== DG 40:1 ==

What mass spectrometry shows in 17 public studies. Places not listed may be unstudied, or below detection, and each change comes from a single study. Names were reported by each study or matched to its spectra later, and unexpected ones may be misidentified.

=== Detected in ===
- liver (Mus musculus)	4 studies
- sciatic nerve (Mus musculus)	3 studies
- blood plasma (Mus musculus)	2 studies
- Huh7 cells (Homo sapiens)	1 study
- Huh-7 Lok cells (Homo sapiens)	1 study
- BE(2) cells (Homo sapiens)	1 study
- CHLA-122 cells (Homo sapiens)	1 study
- CHLA-15 cells (Homo sapiens)	1 study
- HEK293T cells (Homo sapiens)	1 study
- temporal cortex (Brodmann area 38) (Homo sapiens)	1 study
- retina (Mus musculus)	1 study
- dorsal root ganglion (Mus musculus)	1 study
- macrophages (Mus musculus)	1 study
- cerebral cortex (Mus musculus)	1 study
- cecum (Mus musculus)	1 study
- cecum (Mus musculus with Bacteroides thetaiotaomicron)	1 study
- kidney (Mus musculus)	1 study
- blood plasma (Rattus norvegicus)	1 study
- distal colon (Rattus norvegicus)	1 study
- colon (Rattus norvegicus)	1 study
- intestinal neoplasm (Rattus norvegicus)	1 study

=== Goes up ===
- blood plasma of male C57BL/6 mice; high-fat diet vs control diet, at 16 weeks: 1.7× (n=10)
- dorsal root ganglia of male C57BL/6 mice; diet reversal to 10% fat vs continued high-fat diet, at 24 weeks: 1.6× (n=10)

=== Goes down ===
- dorsal root ganglia of male C57BL/6 mice; high-fat diet vs control diet, at 16 weeks: 2.1× (n=10)
- liver of male C57BL/6J mice; aged (112 weeks) vs young (8 weeks): 3.2× (n=5)